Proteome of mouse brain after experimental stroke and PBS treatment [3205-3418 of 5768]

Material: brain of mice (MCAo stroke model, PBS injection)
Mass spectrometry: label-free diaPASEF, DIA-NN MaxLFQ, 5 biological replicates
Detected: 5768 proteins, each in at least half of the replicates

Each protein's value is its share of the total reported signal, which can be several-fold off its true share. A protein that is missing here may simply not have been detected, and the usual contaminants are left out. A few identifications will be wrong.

Dual specificity mitogen-activated protein kinase kinase 3 (Map2k3/Map2k6): 45 ppm; Transmembrane emp24 domain-containing protein 4 (Tmed4): 45 ppm; Ras-related protein Rab-24 (Rab24): 45 ppm; Chromodomain-helicase-DNA-binding protein 5 (Chd5/Chd4): 45 ppm; UBX domain-containing protein 1 (Ubxn1): 45 ppm; Mitochondrial coenzyme A transporter SLC25A42 (Slc25a42): 45 ppm; MAM domain-containing glycosylphosphatidylinositol anchor protein 2 (Mdga2): 45 ppm; Serine/threonine-protein kinase PAK 2 (Pak2): 45 ppm; NEDD8-conjugating enzyme UBE2F (Ube2f): 45 ppm; Cytochrome P450 4X1 (Cyp4x1): 45 ppm; Serine/threonine-protein kinase STK11 (Stk11): 44 ppm; Selenide, water dikinase 2 (Sephs2): 44 ppm; Fragile X messenger ribonucleoprotein 1 (Fmr1): 44 ppm; Optic atrophy 3 protein homolog (Opa3): 44 ppm; Golgi apparatus protein 1 (Glg1): 44 ppm; Rho GTPase-activating protein 21 (Arhgap21): 44 ppm; Netrin receptor UNC5C (Unc5c): 44 ppm; Peptidyl-prolyl cis-trans isomerase-like 1 (Ppil1): 44 ppm, seen in 4 of 5.
Protein phosphatase 1A (Ppm1a): 44 ppm; Ribosomal protein S6 kinase alpha-1 (Rps6ka1): 44 ppm; Unconventional myosin-IXa (Myo9a): 44 ppm; Adenylate cyclase type 8 (Adcy8): 44 ppm; Proline rich 36 (Prr36): 44 ppm; Exportin-7 (Xpo7): 44 ppm; Integrator complex subunit 3 (Ints3): 44 ppm; Phosphatidate phosphatase LPIN2 (Lpin2): 44 ppm; L-fucose kinase (Fcsk): 44 ppm; Ubiquitin-like modifier-activating enzyme 6 (Uba6): 44 ppm; Leucine-rich repeat transmembrane neuronal protein 2 (Lrrtm2): 44 ppm; Elongator complex protein 2 (Elp2): 44 ppm; Acidic leucine-rich nuclear phosphoprotein 32 family member B (Anp32b): 44 ppm; Protein transport protein Sec61 subunit alpha isoform 1 (Sec61a1): 44 ppm; Transcriptional repressor CTCF (Ctcf): 44 ppm; Phosphatidylinositol 3-kinase catalytic subunit type 3 (Pik3c3): 44 ppm; Sortilin-related receptor (Sorl1): 44 ppm; Signal peptidase complex catalytic subunit SEC11A (Sec11a): 44 ppm, seen in 4 of 5.
CD82 antigen (Cd82): 44 ppm; Extracellular superoxide dismutase [Cu-Zn] (Sod3): 44 ppm; Actin-like protein 6B (Actl6b): 44 ppm; Ribosomal protein S6 kinase beta-1 (Rps6kb1): 44 ppm; Dedicator of cytokinesis protein 1 (Dock1): 44 ppm; Calcium/calmodulin-dependent protein kinase type 1B (Pnck): 44 ppm; DnaJ homolog subfamily C member 8 (Dnajc8): 44 ppm; A-type voltage-gated potassium channel KCND2 (Kcnd2): 44 ppm; Ubiquitin carboxyl-terminal hydrolase 46 (Usp46): 44 ppm; Metal transporter CNNM2 (Cnnm2): 44 ppm; Ubiquitin-protein ligase E3C (Ube3c): 43 ppm; Cysteine-rich protein 1 (Crip1): 43 ppm; Echinoderm microtubule-associated protein-like 4 (Eml4): 43 ppm; Iron-sulfur cluster assembly enzyme ISCU (Iscu): 43 ppm; Ubiquitin carboxyl-terminal hydrolase isozyme L5 (Uchl5): 43 ppm; Voltage-dependent L-type calcium channel subunit alpha-1C (Cacna1c): 43 ppm; Cell division cycle protein 16 homolog (Cdc16): 43 ppm; Zinc finger protein 638 (Znf638): 43 ppm.
2-hydroxyacylsphingosine 1-beta-galactosyltransferase (Ugt8): 43 ppm; Cyclin-dependent kinase 17 (Cdk17): 43 ppm; Noelin-3 (Olfm3): 43 ppm; Translational activator of cytochrome c oxidase 1 (Taco1): 43 ppm; Rho GTPase-activating protein 25 (Arhgap25): 43 ppm; Protein enabled homolog (Enah): 43 ppm; Delta-aminolevulinic acid dehydratase (Alad): 43 ppm; Probable phospholipid-transporting ATPase IIA (Atp9a): 43 ppm; TAF15 RNA polymerase II, TATA box binding protein (TBP)-associated factor (Taf15): 43 ppm; Rho GTPase-activating protein 23 (Arhgap23): 43 ppm; Acylphosphatase-2 (Acyp2): 43 ppm; E3 ubiquitin-protein ligase MARCHF5 (Marchf5): 43 ppm; Striatin-interacting protein 1 (Strip1): 43 ppm; Rho-related GTP-binding protein RhoF (Rhof): 43 ppm; Collagen, type VI, alpha 3 (Col6a3): 43 ppm; Armadillo repeat-containing protein 8 (Armc8): 43 ppm; Plexin-D1 (Plxnd1): 43 ppm; NADPH:adrenodoxin oxidoreductase, mitochondrial (Fdxr): 43 ppm.
Armadillo repeat-containing protein 10 (Armc10): 43 ppm; RNA-binding protein 42 (Rbm42): 43 ppm; Protein CUSTOS (Custos): 43 ppm, seen in 4 of 5; RNA-binding protein 15 (Rbm15): 43 ppm; Protein FAM3C (Fam3c): 43 ppm; RUN domain-containing protein 3A (Rundc3a): 43 ppm; Alkaline phosphatase, tissue-nonspecific isozyme (Alpl): 43 ppm; Beta-enolase (Eno3): 43 ppm; ATP-sensitive inward rectifier potassium channel 10 (Kcnj10): 43 ppm; Serine/threonine-protein phosphatase CPPED1 (Cpped1): 43 ppm; Transmembrane protein 245 (Tmem245): 43 ppm; Dipeptidyl peptidase 4 (Dpp4): 43 ppm; SWI/SNF-related matrix-associated actin-dependent regulator of chromatin subfamily A member 2 (Smarca2): 43 ppm; E3 ubiquitin-protein ligase RNF14 (Rnf14): 42 ppm; Rabankyrin-5 (Ankfy1): 42 ppm; Large ribosomal subunit protein mL45 (Mrpl45): 42 ppm; Tubulin polyglutamylase complex subunit 1 (Tpgs1): 42 ppm; Golgi autoantigen, golgin subfamily b, macrogolgin 1 (Golgb1): 42 ppm.
Adhesion G protein-coupled receptor B3 (Adgrb3): 42 ppm; Cartilage acidic protein 1 (Crtac1): 42 ppm; Kinesin heavy chain isoform 5A (Kif5a): 42 ppm; AP-3 complex subunit beta-1 (Ap3b1): 42 ppm; Tubulin-specific chaperone C (Tbcc): 42 ppm; Tyrosine-protein kinase CSK (Csk): 42 ppm; Docking protein 4 (Dok4): 42 ppm; Nuclear pore membrane glycoprotein 210 (Nup210): 42 ppm; von Willebrand factor A domain-containing protein 1 (Vwa1): 42 ppm; Protein sel-1 homolog 1 (Sel1l): 42 ppm; Membrane-associated phosphatidylinositol transfer protein 3 (Pitpnm3): 42 ppm; Sorting nexin-17 (Snx17): 42 ppm; Ectonucleoside triphosphate diphosphohydrolase 2 (Entpd2): 42 ppm; F-box/LRR-repeat protein 20 (Fbxl20): 42 ppm; Reticulon-4 receptor-like 2 (Rtn4rl2): 42 ppm; Endoplasmic reticulum aminopeptidase 1 (Erap1): 42 ppm; Dual specificity protein phosphatase 23 (Dusp23): 42 ppm; Protocadherin gamma C3 (Pcdhgc3): 42 ppm.
Protein phosphatase 1 regulatory subunit 12B (Ppp1r12b): 42 ppm; Secretogranin-1 (Chgb): 42 ppm; Tau-tubulin kinase 1 (Ttbk1): 42 ppm; Myosin VC (Myo5c): 42 ppm; Tyrosine-protein kinase JAK1 (Jak1): 42 ppm; Calcium uptake protein 1, mitochondrial (Micu1): 42 ppm; Voltage-dependent L-type calcium channel subunit beta-1 (Cacnb1): 42 ppm; Collagen alpha-2(I) chain (Col1a2): 42 ppm; Calcium homeostasis endoplasmic reticulum protein (Cherp): 42 ppm; Zinc finger FYVE domain-containing protein 1 (Zfyve1): 42 ppm; Phospholipid-transporting ATPase IB (Atp8a2): 42 ppm; Jouberin (Ahi1): 42 ppm; ATP-binding cassette sub-family A member 2 (Abca2): 42 ppm; Protein canopy homolog 2 (Cnpy2): 42 ppm; Fasciculation and elongation protein zeta-1 (Fez1): 42 ppm; PI-PLC X domain-containing protein 3 (Plcxd3): 42 ppm; Protein FAM171B (Fam171b): 42 ppm; Mitogen-activated protein kinase kinase kinase kinase 3 (Map4k3): 42 ppm.
Protein DENND6A (Dennd6a): 41 ppm; Hepatoma-derived growth factor-related protein 2 (Hdgfl2): 41 ppm; Raftlin-2 (Rftn2): 41 ppm; Elongator complex protein 1 (Elp1): 41 ppm; Arginyl-tRNA--protein transferase 1 (Ate1): 41 ppm; Inositol hexakisphosphate and diphosphoinositol-pentakisphosphate kinase 1 (Ppip5k1): 41 ppm; Noelin-2 (Olfm2): 41 ppm; NADH dehydrogenase [ubiquinone] 1 alpha subcomplex subunit 3 (Ndufa3): 41 ppm; Glycerophosphodiester phosphodiesterase domain-containing protein 5 (Gdpd5): 41 ppm; RNA-binding protein 14 (Rbm14): 41 ppm; Complement C3 (C3): 41 ppm; FERM domain-containing protein 4A (Frmd4a): 41 ppm; RILP-like protein 1 (Rilpl1): 41 ppm; tRNA wybutosine-synthesizing protein 5 (Tyw5): 41 ppm; Angio-associated migratory protein (Aamp): 41 ppm; Breast cancer anti-estrogen resistance protein 1 (Bcar1): 41 ppm; Leucine-rich repeat-containing protein 4C (Lrrc4c): 41 ppm; 5'-deoxynucleotidase HDDC2 (Hddc2): 41 ppm.
Tropomyosin beta chain (Tpm2): 41 ppm, seen in 4 of 5; ER membrane protein complex subunit 2 (Emc2): 41 ppm; Dual E2 ubiquitin-conjugating enzyme/E3 ubiquitin-protein ligase BIRC6 (Birc6): 41 ppm; Synaptotagmin-12 (Syt12): 41 ppm; Glycogen synthase kinase-3 alpha (Gsk3a): 41 ppm; NEDD8 ultimate buster 1 (Nub1): 41 ppm; D-aminoacyl-tRNA deacylase 2 (Dtd2): 41 ppm; Transforming growth factor-beta-induced protein ig-h3 (Tgfbi): 41 ppm, seen in 4 of 5; Ataxin-1 (Atxn1): 41 ppm; Large ribosomal subunit protein uL14 (Rpl23): 41 ppm; Metal transporter CNNM3 (Cnnm3): 41 ppm; Large ribosomal subunit protein mL37 (Mrpl37): 41 ppm; Methylthioribulose-1-phosphate dehydratase (Apip): 41 ppm; Rhomboid domain-containing protein 2 (Rhbdd2): 41 ppm; Synaptoporin (Synpr): 41 ppm; P2X purinoceptor 7 (P2rx7): 41 ppm; Ectopic P granules protein 5 homolog (Epg5): 41 ppm; Protocadherin 10 (Pcdh10): 41 ppm.
Autotaxin (Enpp2): 41 ppm; Astrotactin-2 (Astn2): 41 ppm; YLP motif-containing protein 1 (Ylpm1): 41 ppm; Histone deacetylase 4 (Hdac4): 41 ppm; ATP-binding cassette sub-family F member 2 (Abcf2): 41 ppm; Leucine rich repeat protein 2, neuronal (Lrrn2): 41 ppm; FERM domain-containing protein 8 (Frmd8): 41 ppm; Cold-inducible RNA-binding protein (Cirbp): 41 ppm; Cadherin-4 (Cdh4): 41 ppm; BCL2/adenovirus E1B 19 kDa protein-interacting protein 3 (Bnip3): 41 ppm; Small ribosomal subunit protein mS25 (Mrps25): 41 ppm; Platelet-activating factor acetylhydrolase (Pla2g7): 41 ppm; Intraflagellar transport protein 22 homolog (Ift22): 41 ppm; Proteasome adapter and scaffold protein ECM29 (Ecpas): 41 ppm; Gamma-aminobutyric acid receptor-associated protein (Gabarap): 41 ppm; CKLF-like MARVEL transmembrane domain-containing protein 4 (Cmtm4): 41 ppm; Anion exchange protein 3 (Slc4a3): 41 ppm; Mitochondrial thiamine pyrophosphate carrier (Slc25a19): 41 ppm.
RNA cytosine C(5)-methyltransferase NSUN2 (Nsun2): 41 ppm; Uridine 5'-monophosphate synthase (Umps): 41 ppm; Glutathione S-transferase Mu 7 (Gstm7): 41 ppm; Putative hydrolase DDAH2 (Ddah2): 41 ppm; Gamma-glutamylcyclotransferase (Ggct): 41 ppm; Dolichyl-diphosphooligosaccharide--protein glycosyltransferase subunit DAD1 (Dad1): 41 ppm; Neuronal vesicle trafficking-associated protein 2 (Nsg2): 41 ppm; Small nuclear ribonucleoprotein E (Snrpe): 40 ppm; Thioredoxin reductase 2, mitochondrial (Txnrd2): 40 ppm; GDP-fucose protein O-fucosyltransferase 2 (Pofut2): 40 ppm; Anaphase-promoting complex subunit 2 (Anapc2): 40 ppm; AT-rich interactive domain-containing protein 1A (Arid1a): 40 ppm; RNA-binding protein Raly (Raly): 40 ppm; Ubiquitin conjugation factor E4 B (Ube4b): 40 ppm; SH3 domain-containing kinase-binding protein 1 (Sh3kbp1): 40 ppm; H/ACA ribonucleoprotein complex subunit 1 (Gar1): 40 ppm; Protein arginine methyltransferase NDUFAF7, mitochondrial (Ndufaf7): 40 ppm; Methylthioribose-1-phosphate isomerase (Mri1): 40 ppm.
Voltage-dependent L-type calcium channel subunit beta-3 (Cacnb3): 40 ppm; Mitochondrial potassium channel (Ccdc51): 40 ppm; Serine/threonine-protein phosphatase 6 regulatory subunit 1 (Ppp6r1): 40 ppm; Protein argonaute-2 (Ago2): 40 ppm; Capping protein, Arp2/3 and myosin-I linker protein 2 (Carmil2): 40 ppm; cAMP-regulated phosphoprotein 21 (Arpp21): 40 ppm; Nucleoporin 205 (Nup205): 40 ppm; Methionine-R-sulfoxide reductase B2, mitochondrial (Msrb2): 40 ppm; Inositol-tetrakisphosphate 1-kinase (Itpk1): 40 ppm; Ryanodine receptor 3 (Ryr3/Ryr2): 40 ppm; Trafficking protein particle complex 8 (Trappc8): 40 ppm; Collagen alpha-1(XVIII) chain (Col18a1): 40 ppm; 1-acylglycerol-3-phosphate O-acyltransferase ABHD5 (Abhd5): 40 ppm; Peroxisomal carnitine O-octanoyltransferase (Crot): 40 ppm; Methyltransferase like 7A1 (Mettl7a1): 40 ppm; Signal recognition particle subunit SRP72 (Srp72): 40 ppm.